**Bos taurus ATP6V1D, V-type proton ATPase subunit D**

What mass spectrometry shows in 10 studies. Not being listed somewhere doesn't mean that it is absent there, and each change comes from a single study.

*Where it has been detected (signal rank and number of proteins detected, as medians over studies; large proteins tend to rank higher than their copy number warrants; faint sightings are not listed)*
anterior pituitary; no. 980 of 3800 (1 study)
cerebral cortex; no. 600 of 1200 (1 study)
arcuate nucleus; no. 1300 of 4300 (1 study)
sperm; no. 990 of 1700 (3 studies, 730 to 1100)
kidney; no. 1800 of 5200 (1 study)
blastocyst; no. 1400 of 2300 (1 study)
testis; no. 2500 of 4400 (1 study)
rumen epithelium; no. 2100 of 3000 (1 study)